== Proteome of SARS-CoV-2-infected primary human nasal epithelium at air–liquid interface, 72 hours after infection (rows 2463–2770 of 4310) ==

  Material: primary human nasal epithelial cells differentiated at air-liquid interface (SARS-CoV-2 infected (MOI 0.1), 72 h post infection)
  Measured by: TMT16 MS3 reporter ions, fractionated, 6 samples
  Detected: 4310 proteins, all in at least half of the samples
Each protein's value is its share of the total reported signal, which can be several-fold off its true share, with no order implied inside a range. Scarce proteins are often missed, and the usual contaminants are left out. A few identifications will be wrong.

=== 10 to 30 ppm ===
{"gene name": "A2ML1", "name": "Alpha-2-macroglobulin-like protein 1"}
{"gene name": "AAMDC", "name": "Mth938 domain-containing protein"}
{"gene name": "AASDHPPT", "name": "L-aminoadipate-semialdehyde dehydrogenase-phosphopantetheinyl transferase"}
{"gene name": "ABAT", "name": "4-aminobutyrate aminotransferase, mitochondrial"}
{"gene name": "ABRAXAS2", "name": "BRISC complex subunit Abraxas 2"}
{"gene name": "ACAD8", "name": "Isobutyryl-CoA dehydrogenase, mitochondrial"}
{"gene name": "ACAP2", "name": "Arf-GAP with coiled-coil, ANK repeat and PH domain-containing protein 2"}
{"gene name": "ACY1", "name": "Aminoacylase-1"}
{"gene name": "ACYP2", "name": "Acylphosphatase-2"}
{"gene name": "ADAM17", "name": "Disintegrin and metalloproteinase domain-containing protein 17"}
{"gene name": "AGPAT3", "name": "1-acyl-sn-glycerol-3-phosphate acyltransferase gamma"}
{"gene name": "AGPAT5", "name": "1-acyl-sn-glycerol-3-phosphate acyltransferase epsilon"}
{"gene name": "AGRN", "name": "Agrin"}
{"gene name": "AK9", "name": "Adenylate kinase 9"}
{"gene name": "ANKRD65", "name": "Ankyrin repeat domain-containing protein 65"}
{"gene name": "ANPEP", "name": "Aminopeptidase N"}
{"gene name": "APH1A", "name": "Gamma-secretase subunit APH-1A"}
{"gene name": "APOBEC3A/APOBEC3B", "name": "DNA dC->dU-editing enzyme APOBEC-3A"}
{"gene name": "APOOL", "name": "MICOS complex subunit MIC27"}
{"gene name": "ARHGAP23", "name": "Rho GTPase-activating protein 23"}
{"gene name": "ATG3", "name": "Ubiquitin-like-conjugating enzyme ATG3"}
{"gene name": "ATG7", "name": "Ubiquitin-like modifier-activating enzyme ATG7"}
{"gene name": "ATP6V0A4", "name": "V-type proton ATPase 116 kDa subunit a 4"}
{"gene name": "ATP6V1D", "name": "V-type proton ATPase subunit D"}
{"gene name": "ATP8B1", "name": "Phospholipid-transporting ATPase IC"}
{"gene name": "ATXN10", "name": "Ataxin-10"}
{"gene name": "BAG5", "name": "BAG family molecular chaperone regulator 5"}
{"gene name": "BBS1", "name": "BBSome complex member BBS1"}
{"gene name": "BBS2", "name": "BBSome complex member BBS2"}
{"gene name": "BCCIP", "name": "BRCA2 and CDKN1A-interacting protein"}
{"gene name": "BCL2L1", "name": "Bcl-2-like protein 1"}
{"gene name": "BDH1", "name": "D-beta-hydroxybutyrate dehydrogenase, mitochondrial"}
{"gene name": "BSG", "name": "Basigin"}
{"gene name": "BUD31", "name": "Protein BUD31 homolog"}
{"gene name": "C7orf25", "name": "UPF0415 protein C7orf25"}
{"gene name": "CATIP", "name": "Ciliogenesis-associated TTC17-interacting protein"}
{"gene name": "CBX1", "name": "Chromobox protein homolog 1"}
{"gene name": "CDC42BPG", "name": "Serine/threonine-protein kinase MRCK gamma"}
{"gene name": "CDC42EP4", "name": "Cdc42 effector protein 4"}
{"gene name": "CDKN2AIP", "name": "CDKN2A-interacting protein"}
{"gene name": "CEP83", "name": "Centrosomal protein of 83 kDa"}
{"gene name": "CETN3", "name": "Centrin-3"}
{"gene name": "CFAP144", "name": "Cilia- and flagella-associated protein 144"}
{"gene name": "CFAP263", "name": "Cilia- and flagella-associated protein 263"}
{"gene name": "CFAP300", "name": "Cilia- and flagella-associated protein 300"}
{"gene name": "CFAP46", "name": "Cilia- and flagella-associated protein 46"}
{"gene name": "CHID1", "name": "Chitinase domain-containing protein 1"}
{"gene name": "CHL1", "name": "Neural cell adhesion molecule L1-like protein"}
{"gene name": "CIAPIN1", "name": "Anamorsin"}
{"gene name": "CLIC4", "name": "Chloride intracellular channel protein 4"}
{"gene name": "CLPP", "name": "ATP-dependent Clp protease proteolytic subunit, mitochondrial"}
{"gene name": "CLUH", "name": "Clustered mitochondria protein homolog"}
{"gene name": "CMTM4", "name": "CKLF-like MARVEL transmembrane domain-containing protein 4"}
{"gene name": "CNPY3", "name": "Protein canopy homolog 3"}
{"gene name": "COA3", "name": "Cytochrome c oxidase assembly factor 3 homolog, mitochondrial"}
{"gene name": "COG7", "name": "Conserved oligomeric Golgi complex subunit 7"}
{"gene name": "COPS7B", "name": "COP9 signalosome complex subunit 7b"}
{"gene name": "COQ5", "name": "2-methoxy-6-polyprenyl-1,4-benzoquinol methylase, mitochondrial"}
{"gene name": "COQ6", "name": "Ubiquinone biosynthesis monooxygenase COQ6, mitochondrial"}
{"gene name": "COQ9", "name": "Ubiquinone biosynthesis protein COQ9, mitochondrial"}
{"gene name": "COX7C", "name": "Cytochrome c oxidase subunit 7C, mitochondrial"}
{"gene name": "CPSF3", "name": "Cleavage and polyadenylation specificity factor subunit 3"}
{"gene name": "CRABP2", "name": "Cellular retinoic acid-binding protein 2"}
{"gene name": "CRAT", "name": "Carnitine O-acetyltransferase"}
{"gene name": "CRELD2", "name": "Protein disulfide isomerase CRELD2"}
{"gene name": "CRKL", "name": "Crk-like protein"}
{"gene name": "CROT", "name": "Peroxisomal carnitine O-octanoyltransferase"}
{"gene name": "CRYBG1", "name": "Beta/gamma crystallin domain-containing protein 1"}
{"gene name": "CSTF3", "name": "Cleavage stimulation factor subunit 3"}
{"gene name": "CTCF", "name": "Transcriptional repressor CTCF"}
{"gene name": "CWC15", "name": "Spliceosome-associated protein CWC15 homolog"}
{"gene name": "CYB561", "name": "Transmembrane ascorbate-dependent reductase CYB561"}
{"gene name": "DAD1", "name": "Dolichyl-diphosphooligosaccharide--protein glycosyltransferase subunit DAD1"}
{"gene name": "DAP3", "name": "Small ribosomal subunit protein mS29"}
{"gene name": "DDX11L8/DDX11/DDX12P", "name": "Putative ATP-dependent DNA helicase DDX11-like protein 8"}
{"gene name": "DFFA", "name": "DNA fragmentation factor subunit alpha"}
{"gene name": "DHRS3", "name": "Short-chain dehydrogenase/reductase 3"}
{"gene name": "DHX38", "name": "Pre-mRNA-splicing factor ATP-dependent RNA helicase PRP16"}
{"gene name": "DIP2B", "name": "Disco-interacting protein 2 homolog B"}
{"gene name": "DIS3L2", "name": "DIS3-like exonuclease 2"}
{"gene name": "DLG3", "name": "Disks large homolog 3"}
{"gene name": "DNAH12", "name": "Dynein axonemal heavy chain 12"}
{"gene name": "DNAH3", "name": "Dynein axonemal heavy chain 3"}
{"gene name": "DNAJA3", "name": "DnaJ homolog subfamily A member 3, mitochondrial"}
{"gene name": "DPAGT1", "name": "UDP-N-acetylglucosamine--dolichyl-phosphate N-acetylglucosaminephosphotransferase"}
{"gene name": "DRG2", "name": "Developmentally-regulated GTP-binding protein 2"}
{"gene name": "DSG3", "name": "Desmoglein-3"}
{"gene name": "DYDC2", "name": "DPY30 domain-containing protein 2"}
{"gene name": "ECT2L", "name": "Epithelial cell-transforming sequence 2 oncogene-like"}
{"gene name": "EHHADH", "name": "Peroxisomal bifunctional enzyme"}
{"gene name": "EIF2B1", "name": "Translation initiation factor eIF2B subunit alpha"}
{"gene name": "EIF3M", "name": "Eukaryotic translation initiation factor 3 subunit M"}
{"gene name": "ELAPOR1", "name": "Endosome/lysosome-associated apoptosis and autophagy regulator 1"}
{"gene name": "ELMOD2", "name": "ELMO domain-containing protein 2"}
{"gene name": "ENDOG", "name": "Endonuclease G, mitochondrial"}
{"gene name": "ENY2", "name": "Transcription and mRNA export factor ENY2"}
{"gene name": "EPB41L4B", "name": "Band 4.1-like protein 4B"}
{"gene name": "EPDR1", "name": "Mammalian ependymin-related protein 1"}
{"gene name": "EPS15L1", "name": "Epidermal growth factor receptor substrate 15-like 1"}
{"gene name": "FKBP9", "name": "Peptidyl-prolyl cis-trans isomerase FKBP9"}
{"gene name": "FSD1L", "name": "FSD1-like protein"}
{"gene name": "GALNT3", "name": "Polypeptide N-acetylgalactosaminyltransferase 3"}
{"gene name": "GET4", "name": "Golgi to ER traffic protein 4 homolog"}
{"gene name": "GGA1", "name": "ADP-ribosylation factor-binding protein GGA1"}
{"gene name": "GHITM", "name": "Growth hormone-inducible transmembrane protein"}
{"gene name": "GLE1", "name": "mRNA export factor GLE1"}
{"gene name": "GMPS", "name": "GMP synthase [glutamine-hydrolyzing]"}
{"gene name": "GNAQ", "name": "Guanine nucleotide-binding protein G(q) subunit alpha"}
{"gene name": "GNL3", "name": "Guanine nucleotide-binding protein-like 3"}
{"gene name": "GOLGA3", "name": "Golgin subfamily A member 3"}
{"gene name": "GPX2", "name": "Glutathione peroxidase 2"}
{"gene name": "GRN", "name": "Progranulin"}
{"gene name": "HDAC1", "name": "Histone deacetylase 1"}
{"gene name": "HLA-DRA/HLA-DQA2", "name": "HLA class II histocompatibility antigen, DR alpha chain"}
{"gene name": "HMGN5", "name": "High mobility group nucleosome-binding domain-containing protein 5"}
{"gene name": "HOOK3", "name": "Protein Hook homolog 3"}
{"gene name": "HPGD", "name": "15-hydroxyprostaglandin dehydrogenase [NAD(+)]"}
{"gene name": "HRAS", "name": "GTPase HRas"}
{"gene name": "HSD17B11", "name": "Estradiol 17-beta-dehydrogenase 11"}
{"gene name": "HSPG2", "name": "Basement membrane-specific heparan sulfate proteoglycan core protein"}
{"gene name": "IFT25", "name": "Intraflagellar transport protein 25 homolog"}
{"gene name": "IGBP1", "name": "Immunoglobulin-binding protein 1"}
{"gene name": "IGF2R", "name": "Cation-independent mannose-6-phosphate receptor"}
{"gene name": "IPO9", "name": "Importin-9"}
{"gene name": "ISCU", "name": "Iron-sulfur cluster assembly enzyme ISCU"}
{"gene name": "ITGB6", "name": "Integrin beta-6"}
{"gene name": "JHY", "name": "Jhy protein homolog"}
{"gene name": "KDM1A", "name": "Lysine-specific histone demethylase 1A"}
{"gene name": "KIF3A", "name": "Kinesin-like protein KIF3A"}
{"gene name": "KPNA1", "name": "Importin subunit alpha-5"}
{"gene name": "KPNA4", "name": "Importin subunit alpha-3"}
{"gene name": "KPNA6", "name": "Importin subunit alpha-7"}
{"gene name": "LANCL2", "name": "LanC-like protein 2"}
{"gene name": "LARP4", "name": "La-related protein 4"}
{"gene name": "LARS2", "name": "Leucine--tRNA ligase, mitochondrial"}
{"gene name": "LMCD1", "name": "LIM and cysteine-rich domains protein 1"}
{"gene name": "LRATD2", "name": "Protein LRATD2"}
{"gene name": "LSM12", "name": "Protein LSM12"}
{"gene name": "LSM14B", "name": "Protein LSM14 homolog B"}
{"gene name": "LSP1", "name": "Lymphocyte-specific protein 1"}
{"gene name": "LSR", "name": "Lipolysis-stimulated lipoprotein receptor"}
{"gene name": "LYPLAL1", "name": "Lysophospholipase-like protein 1"}
{"gene name": "M6PR", "name": "Cation-dependent mannose-6-phosphate receptor"}
{"gene name": "MANF", "name": "Mesencephalic astrocyte-derived neurotrophic factor"}
{"gene name": "MAP1S", "name": "Microtubule-associated protein 1S"}
{"gene name": "MAP2K4", "name": "Dual specificity mitogen-activated protein kinase kinase 4"}
{"gene name": "MAPK15", "name": "Mitogen-activated protein kinase 15"}
{"gene name": "MARCKSL1", "name": "MARCKS-related protein"}
{"gene name": "MCAT", "name": "Malonyl-CoA-acyl carrier protein transacylase, mitochondrial"}
{"gene name": "MEPCE", "name": "7SK snRNA methylphosphate capping enzyme"}
{"gene name": "MESD", "name": "LRP chaperone MESD"}
{"gene name": "MIA3", "name": "Transport and Golgi organization protein 1 homolog"}
{"gene name": "MMAB", "name": "Corrinoid adenosyltransferase MMAB"}
{"gene name": "MPP7", "name": "MAGUK p55 subfamily member 7"}
{"gene name": "MRI1", "name": "Methylthioribose-1-phosphate isomerase"}
{"gene name": "MRPL43", "name": "Large ribosomal subunit protein mL43"}
{"gene name": "MRPL45", "name": "Large ribosomal subunit protein mL45"}
{"gene name": "MRPL46", "name": "Large ribosomal subunit protein mL46"}
{"gene name": "MRPL55", "name": "Large ribosomal subunit protein mL55"}
{"gene name": "MSH2", "name": "DNA mismatch repair protein Msh2"}
{"gene name": "MSH6", "name": "DNA mismatch repair protein Msh6"}
{"gene name": "MSRA", "name": "Mitochondrial peptide methionine sulfoxide reductase"}
{"gene name": "MTA1", "name": "Metastasis-associated protein MTA1"}
{"gene name": "MYD88", "name": "Myeloid differentiation primary response protein MyD88"}
{"gene name": "MYG1", "name": "MYG1 exonuclease"}
{"gene name": "MYO18A", "name": "Unconventional myosin-XVIIIa"}
{"gene name": "NARS2", "name": "Asparaginyl-tRNA synthetase"}
{"gene name": "NAT14", "name": "Probable N-acetyltransferase 14"}
{"gene name": "NBEA", "name": "Neurobeachin"}
{"gene name": "NCSTN", "name": "Nicastrin"}
{"gene name": "NDUFB4", "name": "NADH dehydrogenase [ubiquinone] 1 beta subcomplex subunit 4"}
{"gene name": "NEDD4L", "name": "E3 ubiquitin-protein ligase NEDD4-like"}
{"gene name": "NEMF", "name": "Ribosome quality control complex subunit NEMF"}
{"gene name": "NFIX", "name": "Nuclear factor 1 X-type"}
{"gene name": "NHLRC2", "name": "NHL repeat-containing protein 2"}
{"gene name": "NHLRC3", "name": "NHL repeat-containing protein 3"}
{"gene name": "NOP9", "name": "Nucleolar protein 9"}
{"gene name": "NRAS", "name": "GTPase NRas"}
{"gene name": "NTPCR", "name": "Cancer-related nucleoside-triphosphatase"}
{"gene name": "NUBP2", "name": "Cytosolic Fe-S cluster assembly factor NUBP2"}
{"gene name": "NUDCD1", "name": "NudC domain-containing protein 1"}
{"gene name": "NUDT12", "name": "NAD-capped RNA hydrolase NUDT12"}
{"gene name": "NUDT4B/NUDT4/NUDT11/…", "name": "Diphosphoinositol polyphosphate phosphohydrolase NUDT4B"}
{"gene name": "NUP188", "name": "Nucleoporin NUP188"}
{"gene name": "NUP35", "name": "Nucleoporin NUP35"}
{"gene name": "NUP37", "name": "Nucleoporin Nup37"}
{"gene name": "NUP88", "name": "Nuclear pore complex protein Nup88"}
{"gene name": "ODF2L", "name": "Protein BCAP"}
{"gene name": "OGFR", "name": "Opioid growth factor receptor"}
{"gene name": "OSBPL3", "name": "Oxysterol-binding protein-related protein 3"}
{"gene name": "PAK1", "name": "Serine/threonine-protein kinase PAK 1"}
{"gene name": "PAPSS2", "name": "Bifunctional 3'-phosphoadenosine 5'-phosphosulfate synthase 2"}
{"gene name": "PCYT1A", "name": "Choline-phosphate cytidylyltransferase A"}
{"gene name": "PDE12", "name": "2',5'-phosphodiesterase 12"}
{"gene name": "PDPR", "name": "Pyruvate dehydrogenase phosphatase regulatory subunit, mitochondrial"}
{"gene name": "PEX14", "name": "Peroxisomal membrane protein PEX14"}
{"gene name": "PFKFB2", "name": "6-phosphofructo-2-kinase/fructose-2,6-bisphosphatase 2"}
{"gene name": "PGP", "name": "Glycerol-3-phosphate phosphatase"}
{"gene name": "PHIP", "name": "PH-interacting protein"}
{"gene name": "PIBF1", "name": "Progesterone-induced-blocking factor 1"}
{"gene name": "PIP4K2C", "name": "Phosphatidylinositol 5-phosphate 4-kinase type-2 gamma"}
{"gene name": "PITPNM1", "name": "Membrane-associated phosphatidylinositol transfer protein 1"}
{"gene name": "PKP4", "name": "Plakophilin-4"}
{"gene name": "PLEKHA7", "name": "Pleckstrin homology domain-containing family A member 7"}
{"gene name": "PLRG1", "name": "Pleiotropic regulator 1"}
{"gene name": "PMPCB", "name": "Mitochondrial-processing peptidase subunit beta"}
{"gene name": "PNPO", "name": "Pyridoxine-5'-phosphate oxidase"}
{"gene name": "POFUT1", "name": "GDP-fucose protein O-fucosyltransferase 1"}
{"gene name": "POLR2H", "name": "DNA-directed RNA polymerases I, II, and III subunit RPABC3"}
{"gene name": "PPP1R13L", "name": "RelA-associated inhibitor"}
{"gene name": "PPP2R5D", "name": "Serine/threonine-protein phosphatase 2A 56 kDa regulatory subunit delta isoform"}
{"gene name": "PQBP1", "name": "Polyglutamine-binding protein 1"}
{"gene name": "PRP4K", "name": "Serine/threonine-protein kinase PRP4 homolog"}
{"gene name": "PRPF3", "name": "U4/U6 small nuclear ribonucleoprotein Prp3"}
{"gene name": "PTBP3", "name": "Polypyrimidine tract-binding protein 3"}
{"gene name": "PUDP", "name": "Pseudouridine-5'-phosphatase"}
{"gene name": "RAB22A", "name": "Ras-related protein Rab-22A"}
{"gene name": "RAB9A", "name": "Ras-related protein Rab-9A"}
{"gene name": "RABEP2", "name": "Rab GTPase-binding effector protein 2"}
{"gene name": "RABGAP1", "name": "Rab GTPase-activating protein 1"}
{"gene name": "RAI14", "name": "Ankycorbin"}
{"gene name": "RALGAPA2", "name": "Ral GTPase-activating protein subunit alpha-2"}
{"gene name": "RAP1GDS1", "name": "Rap1 GTPase-GDP dissociation stimulator 1"}
{"gene name": "RBM12B", "name": "RNA-binding protein 12B"}
{"gene name": "RBM26", "name": "RNA-binding protein 26"}
{"gene name": "RHOG", "name": "Rho-related GTP-binding protein RhoG"}
{"gene name": "RHOT2", "name": "Mitochondrial Rho GTPase 2"}
{"gene name": "RPA3", "name": "Replication protein A 14 kDa subunit"}
{"gene name": "RPAP3", "name": "RNA polymerase II-associated protein 3"}
{"gene name": "RRM2B", "name": "Ribonucleoside-diphosphate reductase subunit M2 B"}
{"gene name": "RRP12", "name": "RRP12-like protein"}
{"gene name": "RRP36", "name": "Ribosomal RNA processing protein 36 homolog"}
{"gene name": "RRS1", "name": "Ribosome biogenesis regulatory protein homolog"}
{"gene name": "RUFY1", "name": "RUN and FYVE domain-containing protein 1"}
{"gene name": "RYR1", "name": "Ryanodine receptor 1"}
{"gene name": "SAMD15", "name": "Sterile alpha motif domain-containing protein 15"}
{"gene name": "SAMD9", "name": "Sterile alpha motif domain-containing protein 9"}
{"gene name": "SART1", "name": "U4/U6.U5 tri-snRNP-associated protein 1"}
{"gene name": "SCAMP1", "name": "Secretory carrier-associated membrane protein 1"}
{"gene name": "SCAMP2", "name": "Secretory carrier-associated membrane protein 2"}
{"gene name": "SCAMP3", "name": "Secretory carrier-associated membrane protein 3"}
{"gene name": "SCLT1", "name": "Sodium channel and clathrin linker 1"}
{"gene name": "SCRN2", "name": "Secernin-2"}
{"gene name": "SDR16C5", "name": "Epidermal retinol dehydrogenase 2"}
{"gene name": "SEC63", "name": "Translocation protein SEC63 homolog"}
{"gene name": "SEL1L", "name": "Protein sel-1 homolog 1"}
{"gene name": "SETDB1", "name": "Histone-lysine N-methyltransferase SETDB1"}
{"gene name": "SLC25A19", "name": "Mitochondrial thiamine pyrophosphate carrier"}
{"gene name": "SLIT2", "name": "Slit homolog 2 protein"}
{"gene name": "SMARCA4", "name": "SWI/SNF-related matrix-associated actin-dependent regulator of chromatin subfamily A member 4"}
{"gene name": "SMPD3", "name": "Sphingomyelin phosphodiesterase 3"}
{"gene name": "SNX33", "name": "Sorting nexin-33"}
{"gene name": "SPART", "name": "Spartin"}
{"gene name": "SRP19", "name": "Signal recognition particle 19 kDa protein"}
{"gene name": "SRPRA", "name": "Signal recognition particle receptor subunit alpha"}
{"gene name": "SRR", "name": "Serine racemase"}
{"gene name": "SSR4", "name": "Translocon-associated protein subunit delta"}
{"gene name": "ST14", "name": "Suppressor of tumorigenicity 14 protein"}
{"gene name": "STAG2/STAG1", "name": "Cohesin subunit SA-2"}
{"gene name": "STAMBP", "name": "STAM-binding protein"}
{"gene name": "STBD1", "name": "Starch-binding domain-containing protein 1"}
{"gene name": "STEAP3", "name": "Metalloreductase STEAP3"}
{"gene name": "STIM1", "name": "Stromal interaction molecule 1"}
{"gene name": "STK26/STK25", "name": "Serine/threonine-protein kinase 26"}
{"gene name": "STK38", "name": "Serine/threonine-protein kinase 38"}
{"gene name": "STK39", "name": "STE20/SPS1-related proline-alanine-rich protein kinase"}
{"gene name": "STX18", "name": "Syntaxin-18"}
{"gene name": "SULT1A1/SULT1A2", "name": "Sulfotransferase 1A1"}
{"gene name": "SUPT5H", "name": "Transcription elongation factor SPT5"}
{"gene name": "SYAP1", "name": "Synapse-associated protein 1"}
{"gene name": "TAP1", "name": "Antigen peptide transporter 1"}
{"gene name": "TATDN1", "name": "Deoxyribonuclease TATDN1"}
{"gene name": "TBC1D22A", "name": "TBC1 domain family member 22A"}
{"gene name": "TBCD", "name": "Tubulin-specific chaperone D"}
{"gene name": "TCF25", "name": "Ribosome quality control complex subunit TCF25"}
{"gene name": "THOC2", "name": "THO complex subunit 2"}
{"gene name": "TM9SF1", "name": "Transmembrane 9 superfamily member 1"}
{"gene name": "TMCO1", "name": "Calcium load-activated calcium channel"}
{"gene name": "TMEM214", "name": "Transmembrane protein 214"}
{"gene name": "TMEM63A", "name": "Mechanosensitive cation channel TMEM63A"}
{"gene name": "TMX3", "name": "Protein disulfide-isomerase TMX3"}
{"gene name": "TP53BP2", "name": "Apoptosis-stimulating of p53 protein 2"}
{"gene name": "TP53RK", "name": "EKC/KEOPS complex subunit TP53RK"}
{"gene name": "TRAF4", "name": "TNF receptor-associated factor 4"}
{"gene name": "TRIP4", "name": "Activating signal cointegrator 1"}
{"gene name": "TRIR", "name": "Telomerase RNA component interacting RNase"}
{"gene name": "TRMT112", "name": "Multifunctional methyltransferase subunit TRM112-like protein"}
{"gene name": "TRMU", "name": "Mitochondrial tRNA-specific 2-thiouridylase 1"}
{"gene name": "TRRAP", "name": "Transformation/transcription domain-associated protein"}
{"gene name": "TSPAN19", "name": "Tetraspanin-19"}
{"gene name": "TTC21B", "name": "Tetratricopeptide repeat protein 21B"}
{"gene name": "TTN", "name": "Titin"}
{"gene name": "TUBB6", "name": "Tubulin beta-6 chain"}
{"gene name": "TUBB8", "name": "Tubulin beta-8 chain"}
{"gene name": "TUSC3", "name": "Dolichyl-diphosphooligosaccharide--protein glycosyltransferase subunit TUSC3"}
{"gene name": "TXNIP", "name": "Thioredoxin-interacting protein"}
{"gene name": "UBL5", "name": "Ubiquitin-like protein 5"}
{"gene name": "UBLCP1", "name": "Ubiquitin-like domain-containing CTD phosphatase 1"}
{"gene name": "UBXN11", "name": "UBX domain-containing protein 11"}
{"gene name": "UPK3BL2/UPK3BL1", "name": "Uroplakin-3b-like protein 2"}
{"gene name": "UROD", "name": "Uroporphyrinogen decarboxylase"}
{"gene name": "VAMP3", "name": "Vesicle-associated membrane protein 3"}
{"gene name": "VEZF1/MAZ/PATZ1", "name": "Vascular endothelial zinc finger 1"}
{"gene name": "VWA3B", "name": "von Willebrand factor A domain-containing protein 3B"}
{"gene name": "WBP2", "name": "WW domain-binding protein 2"}
{"gene name": "WDR5", "name": "WD repeat-containing protein 5"}
{"gene name": "WWC3", "name": "Protein WWC3"}
{"gene name": "ZC3H3", "name": "Zinc finger CCCH domain-containing protein 3"}